C4B63_289g10 (Putative retrotransposon hot spot (RHS) protein) in Trypanosoma cruzi

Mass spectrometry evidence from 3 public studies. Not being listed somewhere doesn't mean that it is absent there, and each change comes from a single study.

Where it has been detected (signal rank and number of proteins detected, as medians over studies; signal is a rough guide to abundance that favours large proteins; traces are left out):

- cultured cells — no. 64 of 3200 (1 study)
- cultured cells (Trypanosoma cruzi with Rattus norvegicus) — no. 120 of 3100 (1 study)
- trypomastigotes — no. 880 of 2300 (1 study)

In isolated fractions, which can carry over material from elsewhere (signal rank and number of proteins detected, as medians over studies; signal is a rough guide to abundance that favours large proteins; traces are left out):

- cultured cells, soluble fraction — no. 41 of 2000 (1 study)

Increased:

- metacyclic trypomastigotes vs epimastigotes — Trypanosoma cruzi Sylvio X10 metacyclic trypomastigotes purified from culture vs Trypanosoma cruzi Sylvio X10 epimastigotes from axenic culture — 1.3-fold (n=4)

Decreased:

- cell-derived trypomastigotes vs epimastigotes — Trypanosoma cruzi Sylvio X10 cell culture-derived trypomastigotes from infected H9-C2 cardiomyocyte cultures vs Trypanosoma cruzi Sylvio X10 epimastigotes from axenic culture — 1.4-fold (n=4)